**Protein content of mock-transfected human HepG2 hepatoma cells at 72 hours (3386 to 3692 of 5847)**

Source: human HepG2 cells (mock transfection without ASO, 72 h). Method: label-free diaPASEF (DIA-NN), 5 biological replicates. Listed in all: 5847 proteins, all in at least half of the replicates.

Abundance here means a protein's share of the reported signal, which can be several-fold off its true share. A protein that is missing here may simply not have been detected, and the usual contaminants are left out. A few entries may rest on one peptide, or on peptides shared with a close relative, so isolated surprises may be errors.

Rank	Gene	Name	Share (ppm)	Detected in
3386	CISD1	CDGSH iron-sulfur domain-containing protein 1	37	5/5
3387	APPL1	DCC-interacting protein 13-alpha	37	5/5
3388	SERINC1	Serine incorporator 1	37	4/5
3389	RRAGD	Ras-related GTP-binding protein D	37	5/5
3390	GOLGA7	Golgin subfamily A member 7	36	5/5
3391	TDP2	Tyrosyl-DNA phosphodiesterase 2	36	5/5
3392	HOOK1	Protein Hook homolog 1	36	5/5
3393	TRAF2	TNF receptor-associated factor 2	36	5/5
3394	SVIP	Small VCP/p97-interacting protein	36	5/5
3395	HMGA2	High mobility group protein HMGI-C	36	5/5
3396	GCC1	GRIP and coiled-coil domain-containing protein 1	36	5/5
3397	AGPS	Alkyldihydroxyacetonephosphate synthase, peroxisomal	36	5/5
3398	DNAJC2	DnaJ homolog subfamily C member 2	36	5/5
3399	CD151	CD151 antigen	36	5/5
3400	ZCCHC9	Zinc finger CCHC domain-containing protein 9	36	5/5
3401	BCL10	B-cell lymphoma/leukemia 10	36	5/5
3402	INPP5F	Phosphatidylinositide phosphatase SAC2	36	5/5
3403	RAD18	E3 ubiquitin-protein ligase RAD18	36	5/5
3404	EPHB4	Ephrin type-B receptor 4	36	5/5
3405	VPS50	Syndetin	36	5/5
3406	EDC3	Enhancer of mRNA-decapping protein 3	36	5/5
3407	SIRT3	NAD-dependent protein deacetylase sirtuin-3, mitochondrial	36	5/5
3408	EXOC8	Exocyst complex component 8	36	5/5
3409	SPECC1L	Cytospin-A	36	5/5
3410	TMEM167A	Protein kish-A	36	5/5
3411	CCDC124	Coiled-coil domain-containing protein 124	36	5/5
3412	BRD3	Bromodomain-containing protein 3	36	5/5
3413	SLC33A1	Acetyl-coenzyme A transporter 1	36	5/5
3414	CHP1	Calcineurin B homologous protein 1	36	5/5
3415	SRBD1	S1 RNA-binding domain-containing protein 1	36	5/5
3416	ISOC2	Isochorismatase domain-containing protein 2	36	5/5
3417	C1orf122	Uncharacterized protein C1orf122	36	5/5
3418	SMARCA2	SWI/SNF-related matrix-associated actin-dependent regulator of chromatin subfamily A member 2	36	5/5
3419	TIMM21	Mitochondrial import inner membrane translocase subunit Tim21	36	5/5
3420	APIP	Methylthioribulose-1-phosphate dehydratase	36	5/5
3421	BAIAP2L1	BAR/IMD domain-containing adapter protein 2-like 1	36	5/5
3422	NECAP2	Adaptin ear-binding coat-associated protein 2	36	5/5
3423	PIK3R2	Phosphatidylinositol 3-kinase regulatory subunit beta	36	5/5
3424	SMYD5	Protein-lysine N-trimethyltransferase SMYD5	36	5/5
3425	RNF40	E3 ubiquitin-protein ligase BRE1B	36	5/5
3426	ATPAF2	ATP synthase mitochondrial F1 complex assembly factor 2	36	5/5
3427	COX6B1	Cytochrome c oxidase subunit 6B1	36	5/5
3428	CDR2	Cerebellar degeneration-related protein 2	36	5/5
3429	SOAT1	Sterol O-acyltransferase 1	36	5/5
3430	CCDC9	Coiled-coil domain-containing protein 9	36	5/5
3431	COMMD4	COMM domain-containing protein 4	36	5/5
3432	FKBP8	Peptidyl-prolyl cis-trans isomerase FKBP8	36	5/5
3433	CMC1	COX assembly mitochondrial protein homolog	36	5/5
3434	CHMP7	Charged multivesicular body protein 7	36	5/5
3435	GGPS1	Geranylgeranyl pyrophosphate synthase	36	5/5
3436	RNGTT	mRNA-capping enzyme	36	5/5
3437	EIF4E1B	Eukaryotic translation initiation factor 4E type 1B	36	5/5
3438	TMBIM1	Protein lifeguard 3	36	5/5
3439	SLC39A10	Zinc transporter ZIP10	36	5/5
3440	GAN	Gigaxonin	36	5/5
3441	STAT5B	Signal transducer and activator of transcription 5B	36	5/5
3442	TNPO2	Transportin-2	36	5/5
3443	PIP4K2B	Phosphatidylinositol 5-phosphate 4-kinase type-2 beta	36	5/5
3444	GPT	Alanine aminotransferase 1	35	5/5
3445	DHX36	ATP-dependent DNA/RNA helicase DHX36	35	5/5
3446	VPS28	Vacuolar protein sorting-associated protein 28 homolog	35	5/5
3447	SDC4	Syndecan-4	35	5/5
3448	RALGAPB	Ral GTPase-activating protein subunit beta	35	5/5
3449	RPE	Ribulose-phosphate 3-epimerase	35	5/5
3450	RBM33	RNA-binding protein 33	35	5/5
3451	EPS8	Epidermal growth factor receptor kinase substrate 8	35	5/5
3452	YRDC	Threonylcarbamoyl-AMP synthase	35	5/5
3453	RPS6KB1	Ribosomal protein S6 kinase beta-1	35	5/5
3454	UBE2Z	Ubiquitin-conjugating enzyme E2 Z	35	5/5
3455	DRAP1	Dr1-associated corepressor	35	5/5
3456	SCYL2	SCY1-like protein 2	35	5/5
3457	ATP6V0A1	V-type proton ATPase 116 kDa subunit a 1	35	5/5
3458	RPP30	Ribonuclease P protein subunit p30	35	5/5
3459	PPP1R8	Nuclear inhibitor of protein phosphatase 1	35	5/5
3460	ELOA	Elongin-A	35	5/5
3461	UBL5	Ubiquitin-like protein 5	35	5/5
3462	MRPL20	Large ribosomal subunit protein bL20m	35	5/5
3463	ACYP2	Acylphosphatase-2	35	5/5
3464	GATAD2A	Transcriptional repressor p66-alpha	35	5/5
3465	PHYHD1	Phytanoyl-CoA dioxygenase domain-containing protein 1	35	5/5
3466	IPO11	Importin-11	35	5/5
3467	PHAX	Phosphorylated adapter RNA export protein	35	5/5
3468	POLB	DNA polymerase beta	35	5/5
3469	SUDS3	Sin3 histone deacetylase corepressor complex component SDS3	35	5/5
3470	KIF1C	Kinesin-like protein KIF1C	35	5/5
3471	SNX32	Sorting nexin-32	35	5/5
3472	RING1	E3 ubiquitin-protein ligase RING1	35	5/5
3473	AKR7L	Aflatoxin B1 aldehyde reductase member 4	35	5/5
3474	PITPNA	Phosphatidylinositol transfer protein alpha isoform	35	5/5
3475	PIH1D1	PIH1 domain-containing protein 1	35	5/5
3476	LPCAT1	Lysophosphatidylcholine acyltransferase 1	35	5/5
3477	NANP	N-acylneuraminate-9-phosphatase	35	5/5
3478	PTPN23	Tyrosine-protein phosphatase non-receptor type 23	35	5/5
3479	ENSA	Alpha-endosulfine	35	5/5
3480	RHOG	Rho-related GTP-binding protein RhoG	35	5/5
3481	MTA1	Metastasis-associated protein MTA1	35	5/5
3482	PI4KA	Phosphatidylinositol 4-kinase alpha	35	5/5
3483	TOM1L1	TOM1-like protein 1	35	5/5
3484	PDK1	[Pyruvate dehydrogenase (acetyl-transferring)] kinase isozyme 1, mitochondrial	35	5/5
3485	H6PD	GDH/6PGL endoplasmic bifunctional protein	35	5/5
3486	MAFG	Transcription factor MafG	35	5/5
3487	METTL17	Ribosome assembly protein METTL17, mitochondrial	35	5/5
3488	MAEA	E3 ubiquitin-protein transferase MAEA	35	5/5
3489	TATDN1	Deoxyribonuclease TATDN1	35	5/5
3490	ALKBH5	RNA demethylase ALKBH5	35	5/5
3491	ABI2	Abl interactor 2	35	5/5
3492	GPX4	Phospholipid hydroperoxide glutathione peroxidase GPX4	35	5/5
3493	ALG1	Chitobiosyldiphosphodolichol beta-mannosyltransferase	35	5/5
3494	TAGLN	Transgelin	34	5/5
3495	TMEM245	Transmembrane protein 245	34	5/5
3496	MRPL42	Large ribosomal subunit protein mL42	34	5/5
3497	TMEM160	Transmembrane protein 160	34	5/5
3498	METAP2	Methionine aminopeptidase 2	34	5/5
3499	NXN	Nucleoredoxin	34	5/5
3500	UBXN4	UBX domain-containing protein 4	34	5/5
3501	EEF2K	Eukaryotic elongation factor 2 kinase	34	5/5
3502	GPALPP1	GPALPP motifs-containing protein 1	34	5/5
3503	NCAPG	Condensin complex subunit 3	34	5/5
3504	XPNPEP3	Xaa-Pro aminopeptidase 3	34	5/5
3505	TLE1	Transducin-like enhancer protein 1	34	5/5
3506	DIP2B	Disco-interacting protein 2 homolog B	34	5/5
3507	MRPS12	Small ribosomal subunit protein uS12m	34	4/5
3508	WDR70	WD repeat-containing protein 70	34	5/5
3509	ATP6V0A2	V-type proton ATPase 116 kDa subunit a 2	34	5/5
3510	NCAPH	Condensin complex subunit 2	34	5/5
3511	VIPAS39	Spermatogenesis-defective protein 39 homolog	34	5/5
3512	MED23	Mediator of RNA polymerase II transcription subunit 23	34	5/5
3513	WDR11	WD repeat-containing protein 11	34	5/5
3514	ORC5	Origin recognition complex subunit 5	34	5/5
3515	EIF1AX	Eukaryotic translation initiation factor 1A, X-chromosomal	34	5/5
3516	TUBAL3	Tubulin alpha chain-like 3	34	5/5
3517	CMTM3	CKLF-like MARVEL transmembrane domain-containing protein 3	34	5/5
3518	LPIN2	Phosphatidate phosphatase LPIN2	34	5/5
3519	CLIP1	CAP-Gly domain-containing linker protein 1	34	5/5
3520	DCAF7	DDB1- and CUL4-associated factor 7	34	5/5
3521	LARP1B	La-related protein 1B	34	5/5
3522	CNIH4	Protein cornichon homolog 4	34	5/5
3523	ARG2	Arginase-2, mitochondrial	34	5/5
3524	SCLY	Selenocysteine lyase	34	5/5
3525	NFATC2IP	NFATC2-interacting protein	34	5/5
3526	MRI1	Methylthioribose-1-phosphate isomerase	34	5/5
3527	DNASE2	Deoxyribonuclease-2-alpha	34	5/5
3528	GATAD2B	Transcriptional repressor p66-beta	34	5/5
3529	NUDT1	Oxidized purine nucleoside triphosphate hydrolase	34	5/5
3530	CPSF4	Cleavage and polyadenylation specificity factor subunit 4	34	5/5
3531	FANCI	Fanconi anemia group I protein	34	5/5
3532	LTV1	Protein LTV1 homolog	34	5/5
3533	MCMBP	Mini-chromosome maintenance complex-binding protein	34	5/5
3534	RARS2	Probable arginine--tRNA ligase, mitochondrial	34	5/5
3535	FAHD2A	Oxaloacetate tautomerase FAHD2A, mitochondrial	34	5/5
3536	EPB41	Protein 4.1	34	5/5
3537	VPS36	Vacuolar protein-sorting-associated protein 36	34	5/5
3538	ACP2	Lysosomal acid phosphatase	34	5/5
3539	PIGT	GPI-anchor transamidase component PIGT	34	5/5
3540	MAP1A	Microtubule-associated protein 1A	34	5/5
3541	EXOC2	Exocyst complex component 2	34	5/5
3542	STX12	Syntaxin-12	34	5/5
3543	METTL3	N(6)-adenosine-methyltransferase catalytic subunit METTL3	34	5/5
3544	ANKHD1	Ankyrin repeat and KH domain-containing protein 1	34	5/5
3545	BAG5	BAG family molecular chaperone regulator 5	34	5/5
3546	GAK	Cyclin-G-associated kinase	34	5/5
3547	UFSP2	Ufm1-specific protease 2	34	5/5
3548	TMEM205	Transmembrane protein 205	34	5/5
3549	POLR1E	DNA-directed RNA polymerase I subunit RPA49	34	5/5
3550	PPP4R2	Serine/threonine-protein phosphatase 4 regulatory subunit 2	34	5/5
3551	PPP6R1	Serine/threonine-protein phosphatase 6 regulatory subunit 1	34	5/5
3552	TARBP1	tRNA (guanosine(18)-2'-O)-methyltransferase TARBP1	34	5/5
3553	YTHDF2	YTH domain-containing family protein 2	34	5/5
3554	MRPL33	Large ribosomal subunit protein bL33m	34	5/5
3555	ANKRD17	Ankyrin repeat domain-containing protein 17	34	5/5
3556	EIF2D	Eukaryotic translation initiation factor 2D	34	5/5
3557	DPM3	Dolichol-phosphate mannosyltransferase subunit 3	34	5/5
3558	KNOP1	Lysine-rich nucleolar protein 1	34	5/5
3559	AGMAT	Guanidino acid hydrolase, mitochondrial	34	5/5
3560	NSUN5	28S rRNA (cytosine-C(5))-methyltransferase	34	5/5
3561	NEK9	Serine/threonine-protein kinase Nek9	34	5/5
3562	PLEKHF2	Pleckstrin homology domain-containing family F member 2	33	5/5
3563	CANT1	Soluble calcium-activated nucleotidase 1	33	5/5
3564	MFN2	Mitofusin-2	33	5/5
3565	DMAP1	DNA methyltransferase 1-associated protein 1	33	5/5
3566	ARMC1	Armadillo repeat-containing protein 1	33	5/5
3567	TAGLN2	Transgelin-2	33	5/5
3568	STRN4	Striatin-4	33	5/5
3569	SREK1	Splicing regulatory glutamine/lysine-rich protein 1	33	5/5
3570	NEMF	Ribosome quality control complex subunit NEMF	33	5/5
3571	TRIP4	Activating signal cointegrator 1	33	5/5
3572	EML2	Echinoderm microtubule-associated protein-like 2	33	5/5
3573	DBT	Lipoamide acyltransferase component of branched-chain alpha-keto acid dehydrogenase complex, mitochondrial	33	5/5
3574	GNL3L	Guanine nucleotide-binding protein-like 3-like protein	33	5/5
3575	OGT	UDP-N-acetylglucosamine--peptide N-acetylglucosaminyltransferase 110 kDa subunit	33	5/5
3576	PIP4P1	Type 1 phosphatidylinositol 4,5-bisphosphate 4-phosphatase	33	5/5
3577	CLDN4	Claudin-4	33	5/5
3578	TAOK3	Serine/threonine-protein kinase TAO3	33	5/5
3579	FNBP1	Formin-binding protein 1	33	5/5
3580	PNKP	Bifunctional polynucleotide phosphatase/kinase	33	5/5
3581	NME3	Nucleoside diphosphate kinase 3	33	5/5
3582	PBK	Lymphokine-activated killer T-cell-originated protein kinase	33	5/5
3583	CORO1A	Coronin-1A	33	5/5
3584	UBR7	Putative E3 ubiquitin-protein ligase UBR7	33	5/5
3585	MTM1	Myotubularin	33	5/5
3586	PDCL3	Phosducin-like protein 3	33	5/5
3587	WASH6P	WAS protein family homolog 6	33	4/5
3588	MAN1B1	Endoplasmic reticulum mannosyl-oligosaccharide 1,2-alpha-mannosidase	33	5/5
3589	SLC29A1	Equilibrative nucleoside transporter 1	33	5/5
3590	GCAT	2-amino-3-ketobutyrate coenzyme A ligase, mitochondrial	33	5/5
3591	CHURC1	Protein Churchill	33	5/5
3592	UTP11	Probable U3 small nucleolar RNA-associated protein 11	33	5/5
3593	NAGLU	Alpha-N-acetylglucosaminidase	33	5/5
3594	FOXK1	Forkhead box protein K1	33	5/5
3595	TP53BP1	TP53-binding protein 1	33	5/5
3596	POLE4	DNA polymerase epsilon subunit 4	33	5/5
3597	ENTPD5	Nucleoside diphosphate phosphatase ENTPD5	33	5/5
3598	CDC40	Pre-mRNA-processing factor 17	33	5/5
3599	PHKB	Phosphorylase b kinase regulatory subunit beta	33	5/5
3600	NMD3	60S ribosomal export protein NMD3	33	5/5
3601	RAB43	Ras-related protein Rab-43	33	5/5
3602	DDX28	Probable ATP-dependent RNA helicase DDX28	33	5/5
3603	CDK11A	Cyclin-dependent kinase 11A	33	5/5
3604	MSMO1	Methylsterol monooxygenase 1	33	5/5
3605	COMMD3	COMM domain-containing protein 3	33	5/5
3606	STK24	Serine/threonine-protein kinase 24	33	5/5
3607	IFT25	Intraflagellar transport protein 25 homolog	33	5/5
3608	UNC119B	Protein unc-119 homolog B	33	5/5
3609	FARS2	Phenylalanine--tRNA ligase, mitochondrial	33	5/5
3610	POLR2G	DNA-directed RNA polymerase II subunit RPB7	33	5/5
3611	PDCD4	Programmed cell death protein 4	33	5/5
3612	GADD45GIP1	Large ribosomal subunit protein mL64	33	5/5
3613	VEZF1	Vascular endothelial zinc finger 1	33	5/5
3614	TSPAN9	Tetraspanin-9	33	5/5
3615	TRIP11	Thyroid receptor-interacting protein 11	33	5/5
3616	SUMO2	Small ubiquitin-related modifier 2	32	5/5
3617	MANBA	Beta-mannosidase	32	5/5
3618	ANO6	Anoctamin-6	32	5/5
3619	TSSC4	U5 small nuclear ribonucleoprotein TSSC4	32	5/5
3620	GUSB	Beta-glucuronidase	32	5/5
3621	CMSS1	Protein CMSS1	32	5/5
3622	CSNK1D	Casein kinase I isoform delta	32	5/5
3623	LSG1	Large subunit GTPase 1 homolog	32	5/5
3624	GPD1	Glycerol-3-phosphate dehydrogenase [NAD(+)], cytoplasmic	32	5/5
3625	OARD1	ADP-ribose glycohydrolase OARD1	32	5/5
3626	PHPT1	14 kDa phosphohistidine phosphatase	32	5/5
3627	GYS1	Glycogen [starch] synthase, muscle	32	5/5
3628	LZTFL1	Leucine zipper transcription factor-like protein 1	32	5/5
3629	TXNDC9	Thioredoxin domain-containing protein 9	32	5/5
3630	NDUFAF1	Complex I intermediate-associated protein 30, mitochondrial	32	5/5
3631	BSDC1	BSD domain-containing protein 1	32	5/5
3632	METTL5	rRNA N(6)-adenosine-methyltransferase METTL5	32	4/5
3633	TRIM26	Tripartite motif-containing protein 26	32	5/5
3634	CERT1	Ceramide transfer protein	32	5/5
3635	TRIOBP	TRIO and F-actin-binding protein	32	5/5
3636	YIPF5	Protein YIPF5	32	5/5
3637	MECR	Enoyl-[acyl-carrier-protein] reductase, mitochondrial	32	5/5
3638	SORL1	Sortilin-related receptor	32	5/5
3639	CCNL1	Cyclin-L1	32	5/5
3640	UBE2R2	Ubiquitin-conjugating enzyme E2 R2	32	5/5
3641	SQSTM1	Sequestosome-1	32	5/5
3642	SMAD4	Mothers against decapentaplegic homolog 4	32	5/5
3643	PPIE	Peptidyl-prolyl cis-trans isomerase E	32	5/5
3644	HIKESHI	Protein Hikeshi	32	5/5
3645	CHEK2	Serine/threonine-protein kinase Chk2	32	5/5
3646	APOL2	Apolipoprotein L2	32	5/5
3647	GCFC2	Intron Large complex component GCFC2	32	5/5
3648	BOD1L1	Biorientation of chromosomes in cell division protein 1-like 1	32	5/5
3649	TACC2	Transforming acidic coiled-coil-containing protein 2	32	4/5
3650	DCPS	m7GpppX diphosphatase	32	5/5
3651	MFAP1	Microfibrillar-associated protein 1	32	5/5
3652	RSPRY1	RING finger and SPRY domain-containing protein 1	32	5/5
3653	COMMD10	COMM domain-containing protein 10	32	5/5
3654	WNK4	Serine/threonine-protein kinase WNK4	32	5/5
3655	LIN7C	Protein lin-7 homolog C	32	5/5
3656	GTF2E1	General transcription factor IIE subunit 1	32	5/5
3657	PEX5	Peroxisomal targeting signal 1 receptor	32	5/5
3658	SIGMAR1	Sigma non-opioid intracellular receptor 1	32	5/5
3659	LGALS8	Galectin-8	32	5/5
3660	ODR4	Protein odr-4 homolog	32	5/5
3661	FTSJ1	tRNA (cytidine(32)/guanosine(34)-2'-O)-methyltransferase	32	5/5
3662	FAM20B	Glycosaminoglycan xylosylkinase	32	4/5
3663	LSM14B	Protein LSM14 homolog B	32	5/5
3664	RTN4IP1	NAD(P)H oxidoreductase RTN4IP1, mitochondrial	32	5/5
3665	UBE2H	Ubiquitin-conjugating enzyme E2 H	32	5/5
3666	MGST3	Glutathione S-transferase 3, mitochondrial	31	5/5
3667	CDK5RAP1	Mitochondrial tRNA methylthiotransferase CDK5RAP1	31	5/5
3668	MBD3	Methyl-CpG-binding domain protein 3	31	5/5
3669	IQGAP3	Ras GTPase-activating-like protein IQGAP3	31	5/5
3670	RPAP3	RNA polymerase II-associated protein 3	31	5/5
3671	TMBIM6	Bax inhibitor 1	31	5/5
3672	TACC1	Transforming acidic coiled-coil-containing protein 1	31	5/5
3673	HMGCL	Hydroxymethylglutaryl-CoA lyase, mitochondrial	31	5/5
3674	PLGRKT	Plasminogen receptor (KT)	31	5/5
3675	CEP250	Centrosome-associated protein CEP250	31	5/5
3676	RBM15	RNA-binding protein 15	31	5/5
3677	TMEM230	Transmembrane protein 230	31	5/5
3678	RWDD4	RWD domain-containing protein 4	31	5/5
3679	CCDC97	Coiled-coil domain-containing protein 97	31	5/5
3680	DNAJC13	DnaJ homolog subfamily C member 13	31	5/5
3681	WDR48	WD repeat-containing protein 48	31	5/5
3682	STAT5A	Signal transducer and activator of transcription 5A	31	5/5
3683	MED17	Mediator of RNA polymerase II transcription subunit 17	31	5/5
3684	ARRB2	Beta-arrestin-2	31	5/5
3685	CAMSAP3	Calmodulin-regulated spectrin-associated protein 3	31	5/5
3686	MRPL2	Large ribosomal subunit protein uL2m	31	5/5
3687	CYTH1	Cytohesin-1	31	5/5
3688	KIN	DNA/RNA-binding protein KIN17	31	5/5
3689	EMC4	ER membrane protein complex subunit 4	31	5/5
3690	NOL9	Polynucleotide 5'-hydroxyl-kinase NOL9	31	5/5
3691	GNPAT	Dihydroxyacetone phosphate acyltransferase	31	5/5
3692	MEPCE	7SK snRNA methylphosphate capping enzyme	31	5/5